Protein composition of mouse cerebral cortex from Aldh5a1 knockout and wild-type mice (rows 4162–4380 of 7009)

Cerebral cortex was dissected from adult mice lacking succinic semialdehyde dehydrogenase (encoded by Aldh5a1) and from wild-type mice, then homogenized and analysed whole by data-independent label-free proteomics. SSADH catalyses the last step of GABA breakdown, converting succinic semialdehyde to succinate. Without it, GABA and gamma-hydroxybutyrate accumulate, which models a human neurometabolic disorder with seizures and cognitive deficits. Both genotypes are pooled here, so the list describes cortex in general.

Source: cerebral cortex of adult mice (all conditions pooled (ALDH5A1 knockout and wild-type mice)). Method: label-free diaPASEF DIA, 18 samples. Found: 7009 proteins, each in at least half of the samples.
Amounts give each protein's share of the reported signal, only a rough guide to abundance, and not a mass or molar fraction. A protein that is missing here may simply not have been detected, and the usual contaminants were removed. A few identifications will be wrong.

| Rank | Gene | Protein id | Protein name | Abundance (ppm) | Found in |
| --- | --- | --- | --- | --- | --- |
| 4162 | Adi1 | Q99JT9 | Acireductone dioxygenase | 28 | 18/18 |
| 4163 | Kyat1 | Q8BTY1 | Kynurenine--oxoglutarate transaminase 1 | 28 | 18/18 |
| 4164 | Ralyl | Q8BTF8 | RNA-binding Raly-like protein | 28 | 18/18 |
| 4165 | Rabl2 | E9Q9D5 | Rab-like protein 2A | 28 | 18/18 |
| 4166 | Zfp638 | A0A0N4SV80 | Zinc finger protein 638 | 28 | 18/18 |
| 4167 | Tnfaip8 | Q921Z5 | Tumor necrosis factor alpha-induced protein 8 | 28 | 18/18 |
| 4168 | Prkab1 | Q9R078 | 5'-AMP-activated protein kinase subunit beta-1 | 28 | 18/18 |
| 4169 | Eif2b1 | Q99LC8 | Translation initiation factor eIF2B subunit alpha | 28 | 18/18 |
| 4170 | Cracdl | E9Q3M9 | Capping protein inhibiting regulator of actin like | 28 | 18/18 |
| 4171 | Mrps18c | Q8R2L5 | Small ribosomal subunit protein bS18m | 28 | 17/18 |
| 4172 | Dock9 | E9QMR2 | Dedicator of cytokinesis 9 | 28 | 18/18 |
| 4173 | Pnck | Q9QYK9 | Calcium/calmodulin-dependent protein kinase type 1B | 28 | 18/18 |
| 4174 | Dagla | Q6WQJ1 | Diacylglycerol lipase-alpha | 28 | 18/18 |
| 4175 | Galt | Q03249 | Galactose-1-phosphate uridylyltransferase | 28 | 18/18 |
| 4176 | Tgfbrap1 | Q3UR70 | Transforming growth factor-beta receptor-associated protein 1 | 28 | 18/18 |
| 4177 | Fgfr3 | Q61851 | Fibroblast growth factor receptor 3 | 28 | 18/18 |
| 4178 | Phf5a | P83870 | PHD finger-like domain-containing protein 5A | 28 | 18/18 |
| 4179 | Rnf31 | Q924T7 | E3 ubiquitin-protein ligase RNF31 | 28 | 18/18 |
| 4180 | Rab27b | Q99P58 | Ras-related protein Rab-27B | 28 | 18/18 |
| 4181 | Cdk14 | O35495 | Cyclin-dependent kinase 14 | 28 | 18/18 |
| 4182 | Kcnc1 | P15388 | Voltage-gated potassium channel KCNC1 | 28 | 18/18 |
| 4183 | Armcx3 | Q8BHS6 | Armadillo repeat-containing X-linked protein 3 | 28 | 18/18 |
| 4184 | Slc35f6 | Q8VE96 | Solute carrier family 35 member F6 | 28 | 16/18 |
| 4185 | Sgpl1 | Q8R0X7 | Sphingosine-1-phosphate lyase 1 | 28 | 18/18 |
| 4186 | Prmt7 | Q922X9 | Protein arginine N-methyltransferase 7 | 28 | 18/18 |
| 4187 | Itsn2 | B2RR82 | Intersectin 2 | 28 | 18/18 |
| 4188 | Kcna4 | Q61423 | Potassium voltage-gated channel subfamily A member 4 | 28 | 18/18 |
| 4189 | Far1 | Q922J9 | Fatty acyl-CoA reductase 1 | 28 | 18/18 |
| 4190 | Eml1 | Q05BC3 | Echinoderm microtubule-associated protein-like 1 | 28 | 18/18 |
| 4191 | Lamb1 | P02469 | Laminin subunit beta-1 | 28 | 18/18 |
| 4192 | Gabra4 | Q9D6F4 | Gamma-aminobutyric acid receptor subunit alpha-4 | 28 | 18/18 |
| 4193 | Mrpl2 | Q9D773 | Large ribosomal subunit protein uL2m | 28 | 18/18 |
| 4194 | Plcg1 | Q62077 | 1-phosphatidylinositol 4,5-bisphosphate phosphodiesterase gamma-1 | 28 | 18/18 |
| 4195 | Sdf2l1 | Q9ESP1 | Stromal cell-derived factor 2-like protein 1 | 28 | 18/18 |
| 4196 | Rab8b | P61028 | Ras-related protein Rab-8B | 28 | 18/18 |
| 4197 | Fibp | Q9JI19 | Acidic fibroblast growth factor intracellular-binding protein | 28 | 18/18 |
| 4198 | Gca | Q8VC88 | Grancalcin | 28 | 18/18 |
| 4199 | Gigyf2 | Q6Y7W8 | GRB10-interacting GYF protein 2 | 28 | 18/18 |
| 4200 | Cpne2 | P59108 | Copine-2 | 28 | 18/18 |
| 4201 | Scrn3 | Q3TMH2 | Secernin-3 | 28 | 18/18 |
| 4202 | Chm | Q9QXG2 | Rab proteins geranylgeranyltransferase component A 1 | 28 | 18/18 |
| 4203 | Ptprr | Q62132 | Receptor-type tyrosine-protein phosphatase R | 28 | 18/18 |
| 4204 | Ksr1 | Q61097 | Kinase suppressor of Ras 1 | 28 | 18/18 |
| 4205 | Kctd4 | Q9D7X1 | BTB/POZ domain-containing protein KCTD4 | 28 | 18/18 |
| 4206 | Pcdhga12 | Q91XY7 | Protocadherin gamma A12 | 28 | 18/18 |
| 4207 | Arfgap3 | Q9D8S3 | ADP-ribosylation factor GTPase-activating protein 3 | 28 | 18/18 |
| 4208 | Podxl | Q9R0M4 | Podocalyxin | 28 | 18/18 |
| 4209 | Vasp | P70460 | Vasodilator-stimulated phosphoprotein | 28 | 18/18 |
| 4210 | Vps13a | Q5H8C4 | Intermembrane lipid transfer protein VPS13A | 28 | 18/18 |
| 4211 | Sorl1 | O88307 | Sortilin-related receptor | 28 | 18/18 |
| 4212 | Smarcb1 | Q9Z0H3 | SWI/SNF-related matrix-associated actin-dependent regulator of chromatin subfamily B member 1 | 28 | 18/18 |
| 4213 | Palm3 | A2TJV2 | Paralemmin-3 | 28 | 18/18 |
| 4214 | Adam17 | Q9Z0F8 | Disintegrin and metalloproteinase domain-containing protein 17 | 28 | 18/18 |
| 4215 | Glrx2 | Q923X4 | Glutaredoxin-2, mitochondrial | 28 | 18/18 |
| 4216 | Dcaf8 | Q8N7N5 | DDB1- and CUL4-associated factor 8 | 28 | 18/18 |
| 4217 | Nup205 | A0A0J9YUD5 | Nucleoporin 205 | 28 | 18/18 |
| 4218 | Acsf3 | Q3URE1 | Malonate--CoA ligase ACSF3, mitochondrial | 28 | 18/18 |
| 4219 | Tmem214 | Q8BM55 | Transmembrane protein 214 | 28 | 18/18 |
| 4220 | Tnip1 | Q9WUU8 | TNFAIP3-interacting protein 1 | 28 | 17/18 |
| 4221 | Uqcc2 | Q9CQY6 | Ubiquinol-cytochrome c reductase complex assembly factor 2 | 28 | 18/18 |
| 4222 | Sbds | P70122 | Ribosome maturation protein SBDS | 28 | 18/18 |
| 4223 | Pigt | Q8BXQ2 | GPI-anchor transamidase component PIGT | 28 | 18/18 |
| 4224 | Mvk | Q9R008 | Mevalonate kinase | 28 | 18/18 |
| 4225 | Smc3 | Q9CW03 | Structural maintenance of chromosomes protein 3 | 28 | 18/18 |
| 4226 | Anapc2 | Q8BZQ7 | Anaphase-promoting complex subunit 2 | 28 | 18/18 |
| 4227 | Cnnm1 | A0A286YDL2 | Metal transporter | 28 | 18/18 |
| 4228 | Ccdc124 | Q9D8X2 | Coiled-coil domain-containing protein 124 | 28 | 18/18 |
| 4229 | Cetn2 | Q9R1K9 | Centrin-2 | 28 | 18/18 |
| 4230 | Dcun1d2 | Q8BZJ7 | DCN1-like protein 2 | 28 | 18/18 |
| 4231 | Rbm27 | Q5SFM8 | RNA-binding protein 27 | 28 | 18/18 |
| 4232 | Npdc1 | Q64322 | Neural proliferation differentiation and control protein 1 | 28 | 18/18 |
| 4233 | Gria4 | Q9Z2W8 | Glutamate receptor 4 | 28 | 18/18 |
| 4234 | Tmem126b | Q9D1R1 | Complex I assembly factor TMEM126B, mitochondrial | 28 | 18/18 |
| 4235 | Nt5m | Q8VCE6 | 5'(3')-deoxyribonucleotidase, mitochondrial | 28 | 18/18 |
| 4236 | Sacs | Q9JLC8 | Sacsin | 28 | 18/18 |
| 4237 | Faf1 | P54731 | FAS-associated factor 1 | 28 | 18/18 |
| 4238 | Acvr1b | Q61271 | Activin receptor type-1B | 28 | 18/18 |
| 4239 | Obscn | Z4YJE4 | non-specific serine/threonine protein kinase | 27 | 18/18 |
| 4240 | Il18 | P70380 | Interleukin-18 | 27 | 18/18 |
| 4241 | Tpmt | O55060 | Thiopurine S-methyltransferase | 27 | 18/18 |
| 4242 | Ephx4 | Q6IE26 | Epoxide hydrolase 4 | 27 | 18/18 |
| 4243 | Tigar | Q8BZA9 | Fructose-2,6-bisphosphatase TIGAR | 27 | 18/18 |
| 4244 | Rhbdd2 | Q8VEK2 | Rhomboid domain-containing protein 2 | 27 | 17/18 |
| 4245 | Csdc2 | Q91YQ3 | Cold shock domain-containing protein C2 | 27 | 18/18 |
| 4246 | Atg2b | Q80XK6 | Autophagy-related protein 2 homolog B | 27 | 18/18 |
| 4247 | Cep97 | Q9CZ62 | Centrosomal protein of 97 kDa | 27 | 18/18 |
| 4248 | Cnot9 | Q9JKY0 | CCR4-NOT transcription complex subunit 9 | 27 | 18/18 |
| 4249 | Sppl2b | Q3TD49 | Signal peptide peptidase-like 2B | 27 | 18/18 |
| 4250 | Sphkap | Q6NSW3 | A-kinase anchor protein SPHKAP | 27 | 18/18 |
| 4251 | Dhx29 | Q6PGC1 | ATP-dependent RNA helicase DHX29 | 27 | 18/18 |
| 4252 | Mvd | Q99JF5 | Diphosphomevalonate decarboxylase | 27 | 18/18 |
| 4253 | Ikbkg | O88522 | NF-kappa-B essential modulator | 27 | 18/18 |
| 4254 | Bcar3 | Q9QZK2 | Breast cancer anti-estrogen resistance protein 3 homolog | 27 | 13/18 |
| 4255 | Pnpt1 | Q8K1R3 | Polyribonucleotide nucleotidyltransferase 1, mitochondrial | 27 | 18/18 |
| 4256 | Gdpgp1 | Q3TLS3 | GDP-D-glucose phosphorylase 1 | 27 | 18/18 |
| 4257 | Cav1 | P49817 | Caveolin-1 | 27 | 18/18 |
| 4258 | Sdcbp | O08992 | Syntenin-1 | 27 | 18/18 |
| 4259 | Cwc27 | Q3TKY6 | Spliceosome-associated protein CWC27 homolog | 27 | 18/18 |
| 4260 | Ksr2 | Q3UVC0 | Kinase suppressor of Ras 2 | 27 | 18/18 |
| 4261 | Tbc1d10a | P58802 | TBC1 domain family member 10A | 27 | 18/18 |
| 4262 | Dzank1 | Q8C008 | Double zinc ribbon and ankyrin repeat-containing protein 1 | 27 | 18/18 |
| 4263 | Dus3l | A0A0R4IZY9 | tRNA-dihydrouridine(47) synthase [NAD(P)(+)] | 27 | 18/18 |
| 4264 | Ubac1 | Q8VDI7 | Ubiquitin-associated domain-containing protein 1 | 27 | 18/18 |
| 4265 | Slc35e1 | Q8CD26 | Solute carrier family 35 member E1 | 27 | 18/18 |
| 4266 | Cpsf1 | Q9EPU4 | Cleavage and polyadenylation specificity factor subunit 1 | 27 | 18/18 |
| 4267 | Eml5 | Q8BQM8 | Echinoderm microtubule-associated protein-like 5 | 27 | 18/18 |
| 4268 | Vps72 | Q62481 | Vacuolar protein sorting-associated protein 72 homolog | 27 | 16/18 |
| 4269 | Dennd11 | Q3UHG7 | DENN domain-containing protein 11 | 27 | 18/18 |
| 4270 | Shoc2 | O88520 | Leucine-rich repeat protein SHOC-2 | 27 | 18/18 |
| 4271 | Kctd6 | Q8BNL5 | BTB/POZ domain-containing protein KCTD6 | 27 | 18/18 |
| 4272 | Dip2c | B2RQ71 | Dip2c protein | 27 | 18/18 |
| 4273 | Ptprm | P28828 | Receptor-type tyrosine-protein phosphatase mu | 27 | 18/18 |
| 4274 | Spast | Q9QYY8 | Spastin | 27 | 18/18 |
| 4275 | Nell2 | Q61220 | Protein kinase C-binding protein NELL2 | 27 | 18/18 |
| 4276 | Sars2 | Q9JJL8 | Serine--tRNA ligase, mitochondrial | 27 | 18/18 |
| 4277 | Znf512 | Q69Z99 | Zinc finger protein 512 | 27 | 18/18 |
| 4278 | Neto1 | Q8R4I7 | Neuropilin and tolloid-like protein 1 | 27 | 18/18 |
| 4279 | Pofut1 | Q91ZW2 | GDP-fucose protein O-fucosyltransferase 1 | 27 | 18/18 |
| 4280 | Unc119b | Q8C4B4 | Protein unc-119 homolog B | 27 | 18/18 |
| 4281 | Gprc5b | Q923Z0 | G-protein coupled receptor family C group 5 member B | 27 | 18/18 |
| 4282 | Nudt17 | Q9CWD3 | m7GpppN-mRNA hydrolase NUDT17 | 27 | 17/18 |
| 4283 | Slc25a36 | Q922G0 | Solute carrier family 25 member 36 | 27 | 18/18 |
| 4284 | Sh3gl3 | A0A0R4J0B8 | SH3-domain GRB2-like 3 | 27 | 18/18 |
| 4285 | Gm56451 | A0A338P6I9 | Predicted gene, 56451 | 27 | 18/18 |
| 4286 | Arhgap33 | Q80YF9 | Rho GTPase-activating protein 33 | 27 | 18/18 |
| 4287 | Col6a2 | Q02788 | Collagen alpha-2(VI) chain | 27 | 18/18 |
| 4288 | Dhdh | Q9DBB8 | Trans-1,2-dihydrobenzene-1,2-diol dehydrogenase | 27 | 18/18 |
| 4289 | C9orf72 | Q6DFW0 | Guanine nucleotide exchange factor C9orf72 homolog | 27 | 18/18 |
| 4290 | Lemd2 | Q6DVA0 | LEM domain-containing protein 2 | 27 | 18/18 |
| 4291 | Ints3 | Q7TPD0 | Integrator complex subunit 3 | 27 | 18/18 |
| 4292 | Thsd7a | Q69ZU6 | Thrombospondin type-1 domain-containing protein 7A | 27 | 18/18 |
| 4293 | Srrm1 | Q52KI8 | Serine/arginine repetitive matrix protein 1 | 27 | 18/18 |
| 4294 | Tmem223 | Q9CQE2 | Transmembrane protein 223 | 27 | 18/18 |
| 4295 | Hexim1 | Q8R409 | Protein HEXIM1 | 27 | 18/18 |
| 4296 | Memo1 | Q91VH6 | Protein MEMO1 | 27 | 18/18 |
| 4297 | Calcoco1 | Q8CGU1 | Calcium-binding and coiled-coil domain-containing protein 1 | 27 | 18/18 |
| 4298 | Smarca5 | Q91ZW3 | SWI/SNF-related matrix-associated actin-dependent regulator of chromatin subfamily A member 5 | 27 | 18/18 |
| 4299 | Niban2 | Q8R1F1 | Protein Niban 2 | 27 | 18/18 |
| 4300 | Nrbp1 | Q99J45 | Nuclear receptor-binding protein | 27 | 18/18 |
| 4301 | Mrpl48 | A0A140LHT6 | Large ribosomal subunit protein mL48 | 27 | 18/18 |
| 4302 | Mindy2 | Q6PDI6 | Ubiquitin carboxyl-terminal hydrolase MINDY-2 | 27 | 18/18 |
| 4303 | Galnt17 | Q7TT15 | Polypeptide N-acetylgalactosaminyltransferase 17 | 27 | 17/18 |
| 4304 | Slc25a17 | O70579 | Peroxisomal membrane protein PMP34 | 27 | 18/18 |
| 4305 | Edc3 | Q8K2D3 | Enhancer of mRNA-decapping protein 3 | 27 | 18/18 |
| 4306 | Senp3 | Q9EP97 | Sentrin-specific protease 3 | 27 | 18/18 |
| 4307 | Anxa11 | P97384 | Annexin A11 | 27 | 18/18 |
| 4308 | Dnajc10 | Q9DC23 | DnaJ homolog subfamily C member 10 | 27 | 18/18 |
| 4309 | Ptpn23 | Q6PB44 | Tyrosine-protein phosphatase non-receptor type 23 | 27 | 18/18 |
| 4310 | Ercc2 | O08811 | General transcription and DNA repair factor IIH helicase subunit XPD | 27 | 18/18 |
| 4311 | Kdelr1 | Q99JH8 | ER lumen protein-retaining receptor 1 | 27 | 18/18 |
| 4312 | Mrpl14 | Q9D1I6 | Large ribosomal subunit protein uL14m | 27 | 18/18 |
| 4313 | Myo1d | Q5SYD0 | Unconventional myosin-Id | 27 | 18/18 |
| 4314 | Acbd6 | Q9D061 | Acyl-CoA-binding domain-containing protein 6 | 27 | 18/18 |
| 4315 | Armt1 | A6H630 | Damage-control phosphatase ARMT1 | 27 | 18/18 |
| 4316 | Cul4b | A2A432 | Cullin-4B | 27 | 18/18 |
| 4317 | Sez6 | Q7TSK2 | Seizure protein 6 | 27 | 18/18 |
| 4318 | Mtap | Q9CQ65 | S-methyl-5'-thioadenosine phosphorylase | 27 | 18/18 |
| 4319 | Dhx40 | Q6PE54 | Probable ATP-dependent RNA helicase DHX40 | 27 | 17/18 |
| 4320 | Tenm3 | Q9WTS6 | Teneurin-3 | 27 | 18/18 |
| 4321 | Ube3b | Q9ES34 | Ubiquitin-protein ligase E3B | 27 | 18/18 |
| 4322 | Maea | Q4VC33 | E3 ubiquitin-protein transferase MAEA | 27 | 18/18 |
| 4323 | Tab1 | Q8CF89 | TGF-beta-activated kinase 1 and MAP3K7-binding protein 1 | 27 | 18/18 |
| 4324 | Arnt2 | Q61324 | Aryl hydrocarbon receptor nuclear translocator 2 | 26 | 18/18 |
| 4325 | Coq6 | Q8R1S0 | Ubiquinone biosynthesis monooxygenase COQ6, mitochondrial | 26 | 18/18 |
| 4326 | Fgfr1op2 | Q9CRA9 | FGFR1 oncogene partner 2 homolog | 26 | 18/18 |
| 4327 | Snx32 | Q80ZJ7 | Sorting nexin-32 | 26 | 18/18 |
| 4328 | Vma22 | Q8VE99 | Vacuolar ATPase assembly protein VMA22 | 26 | 18/18 |
| 4329 | Rac2 | Q05144 | Ras-related C3 botulinum toxin substrate 2 | 26 | 17/18 |
| 4330 | Exosc6 | Q8BTW3 | Exosome complex component MTR3 | 26 | 18/18 |
| 4331 | Fam50a | Q9WV03 | Protein FAM50A | 26 | 18/18 |
| 4332 | Cavin1 | O54724 | Caveolae-associated protein 1 | 26 | 18/18 |
| 4333 | Pcdh19 | Q80TF3 | Protocadherin-19 | 26 | 18/18 |
| 4334 | Ppp1r3f | Q9JIG4 | Protein phosphatase 1 regulatory subunit 3F | 26 | 18/18 |
| 4335 | Slc25a15 | Q9WVD5 | Mitochondrial ornithine transporter 1 | 26 | 16/18 |
| 4336 | A0A087WQH8 | A0A087WQH8 |  | 26 | 18/18 |
| 4337 | Mid1ip1 | Q9CQ20 | Mid1-interacting protein 1 | 26 | 18/18 |
| 4338 | Syvn1 | Q9DBY1 | E3 ubiquitin-protein ligase synoviolin | 26 | 18/18 |
| 4339 | Sema4b | Q62179 | Semaphorin-4B | 26 | 18/18 |
| 4340 | Ppp1r18 | Q8BQ30 | Phostensin | 26 | 18/18 |
| 4341 | Gid8 | Q9D7M1 | Glucose-induced degradation protein 8 homolog | 26 | 18/18 |
| 4342 | Tyro3 | P55144 | Tyrosine-protein kinase receptor TYRO3 | 26 | 18/18 |
| 4343 | Sdk2 | Q6V4S5 | Protein sidekick-2 | 26 | 18/18 |
| 4344 | Mrps30 | Q9D0G0 | Large ribosomal subunit protein mL65 | 26 | 18/18 |
| 4345 | Ddi2 | A2ADY9 | Protein DDI1 homolog 2 | 26 | 18/18 |
| 4346 | Mta1 | Q8K4B0 | Metastasis-associated protein MTA1 | 26 | 18/18 |
| 4347 | Camlg | P49070 | Guided entry of tail-anchored proteins factor CAMLG | 26 | 18/18 |
| 4348 | Slc4a7 | F8VQC9 | Anion exchange protein | 26 | 18/18 |
| 4349 | Ergic3 | Q9CQE7 | Endoplasmic reticulum-Golgi intermediate compartment protein 3 | 26 | 18/18 |
| 4350 | Rbsn | Q80Y56 | Rabenosyn-5 | 26 | 18/18 |
| 4351 | Sugp1 | Q8CH02 | SURP and G-patch domain-containing protein 1 | 26 | 18/18 |
| 4352 | Trir | Q9D735 | Telomerase RNA component interacting RNase | 26 | 17/18 |
| 4353 | Mios | Q8VE19 | GATOR2 complex protein MIOS | 26 | 18/18 |
| 4354 | Pcdh8 | Q7TSK3 | Protocadherin-8 | 26 | 18/18 |
| 4355 | Abcf3 | Q8K268 | ATP-binding cassette sub-family F member 3 | 26 | 18/18 |
| 4356 | Fxr2 | Q6P5B5 | FMR1 autosomal homolog 2 | 26 | 18/18 |
| 4357 | Tlcd4 | Q8CGF5 | TLC domain-containing protein 4 | 26 | 18/18 |
| 4358 | Trappc12 | Q8K2L8 | Trafficking protein particle complex subunit 12 | 26 | 18/18 |
| 4359 | Dcp2 | Q9CYC6 | m7GpppN-mRNA hydrolase | 26 | 18/18 |
| 4360 | Tspyl4 | Q8VD63 | Testis-specific Y-encoded-like protein 4 | 26 | 18/18 |
| 4361 | Brd4 | Q9ESU6 | Bromodomain-containing protein 4 | 26 | 18/18 |
| 4362 | Adcy2 | Q80TL1 | Adenylate cyclase type 2 | 26 | 18/18 |
| 4363 | Tfcp2 | Q9ERA0 | Alpha-globin transcription factor CP2 | 26 | 18/18 |
| 4364 | Cybc1 | Q3TYS2 | Cytochrome b-245 chaperone 1 | 26 | 18/18 |
| 4365 | Hspg2 | E9PZ16 | Basement membrane-specific heparan sulfate proteoglycan core protein | 26 | 18/18 |
| 4366 | Rem2 | Q8VEL9 | GTP-binding protein REM 2 | 26 | 18/18 |
| 4367 | Ogfrl1 | Q8VE52 | Opioid growth factor receptor-like protein 1 | 26 | 18/18 |
| 4368 | Dmxl1 | Q6PNC0 | DmX-like protein 1 | 26 | 18/18 |
| 4369 | Nqo2 | Q9JI75 | Ribosyldihydronicotinamide dehydrogenase [quinone] | 26 | 18/18 |
| 4370 | Penk | P22005 | Proenkephalin-A | 26 | 18/18 |
| 4371 | Rnf2 | Q9CQJ4 | E3 ubiquitin-protein ligase RING2 | 26 | 18/18 |
| 4372 | Wdr11 | Q8K1X1 | WD repeat-containing protein 11 | 26 | 18/18 |
| 4373 | Dst | S4R1P5 | Dystonin | 26 | 18/18 |
| 4374 | Tstd3 | Q9D0B5 | Thiosulfate sulfurtransferase/rhodanese-like domain-containing protein 3 | 26 | 18/18 |
| 4375 | Lingo2 | Q3URE9 | Leucine-rich repeat and immunoglobulin-like domain-containing nogo receptor-interacting protein 2 | 26 | 18/18 |
| 4376 | Erg28 | Q9ERY9 | Ergosterol biosynthetic protein 28 homolog | 26 | 18/18 |
| 4377 | Endog | O08600 | Endonuclease G, mitochondrial | 26 | 18/18 |
| 4378 | Dnajc17 | Q91WT4 | DnaJ homolog subfamily C member 17 | 26 | 16/18 |
| 4379 | Mrpl1 | Q99N96 | Large ribosomal subunit protein uL1m | 26 | 18/18 |
| 4380 | Znf532 | Q6NXK2 | Zinc finger protein 532 | 26 | 18/18 |